# Uncharacterized protein (NGEF) in Gallus gallus

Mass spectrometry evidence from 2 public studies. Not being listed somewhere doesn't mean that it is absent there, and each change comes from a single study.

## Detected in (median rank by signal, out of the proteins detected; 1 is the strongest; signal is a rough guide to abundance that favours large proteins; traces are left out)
• brain — rank 1800 of 6300 (1 study)

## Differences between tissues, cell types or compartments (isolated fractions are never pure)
• Gallus gallus embryo cells | migrasomes (collagen) vs cell body | 1.7-fold lower (n=3)
• Gallus gallus embryo cells | migrasomes (trypsin) vs cell body | 1.7-fold lower (n=2)